Uncharacterized protein (LOC723314), Macaca mulatta

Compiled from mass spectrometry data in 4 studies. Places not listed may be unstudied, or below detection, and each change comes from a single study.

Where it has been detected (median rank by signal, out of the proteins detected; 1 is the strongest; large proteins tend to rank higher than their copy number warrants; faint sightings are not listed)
* femoral artery  no. 420 of 3500 (1 study)
* stomach  no. 1000 of 6600 (1 study)
* ileocecum  no. 920 of 5300 (1 study)
* duodenum  no. 1300 of 5900 (1 study)
* seminal plasma  no. 790 of 1600 (1 study)

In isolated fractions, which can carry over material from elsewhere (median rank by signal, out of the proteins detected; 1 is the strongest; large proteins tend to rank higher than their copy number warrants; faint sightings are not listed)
* blood plasma, depleted of abundant proteins  no. 60 of 300 (1 study)
* amniotic fluid, depleted of abundant proteins  no. 200 of 1300 (1 study)